# BP1531 (Putative arginase OS), Bordetella pertussis

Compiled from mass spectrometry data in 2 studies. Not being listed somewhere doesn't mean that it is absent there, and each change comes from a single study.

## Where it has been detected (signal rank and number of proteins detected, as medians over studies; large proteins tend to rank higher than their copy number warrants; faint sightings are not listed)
cultured cells [no. 800 of 1900 (2 studies, 790 to 810)]

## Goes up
JN1 rplN 5'-UTR mutant vs wild type, in Bordetella pertussis Tohama I bacterial cells grown in Stainer-Scholte medium: 1.5× (n=3)
JN1 rplN 5'-UTR mutant vs wild type, in TCA-precipitated culture supernatant of Bordetella pertussis Tohama I grown in Stainer-Scholte medium: 2.3× (n=3)
50 mM MgSO4 modulating conditions vs non-modulating conditions, in wild type, in Bordetella pertussis Tohama I cells grown in Stainer-Scholte medium: 1.5× (n=5)